**Candida albicans EBP1 – Probable NADPH dehydrogenase**

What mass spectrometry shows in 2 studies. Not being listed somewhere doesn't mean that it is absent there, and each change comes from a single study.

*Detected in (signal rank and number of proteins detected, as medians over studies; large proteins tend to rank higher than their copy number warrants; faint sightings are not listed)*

- cultured cells — rank 1200 of 3900 (2 studies, 430 to 2000)

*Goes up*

- Candida albicans cells; 60 min copper stress vs before copper, wild type: 2.9x (n=2)

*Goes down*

- Candida albicans cells; gid4 deletion vs wild type, 60 min copper stress: 1.8x (n=2)